Title: Nucleobindin-1 (JEQ12_005526), Ovis aries

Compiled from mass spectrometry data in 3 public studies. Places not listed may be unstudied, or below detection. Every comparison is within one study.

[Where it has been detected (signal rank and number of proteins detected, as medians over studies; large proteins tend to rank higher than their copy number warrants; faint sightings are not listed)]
liver; no. 990 of 4800 (1 study)
lymphatic muscle cells; no. 520 of 770 (1 study)

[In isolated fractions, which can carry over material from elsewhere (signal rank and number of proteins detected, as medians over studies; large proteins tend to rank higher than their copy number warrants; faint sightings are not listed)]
amniotic epithelial cells, culture medium; no. 62 of 2400 (1 study)
amniotic epithelial cells, microvesicle-depleted culture medium; no. 87 of 2100 (1 study)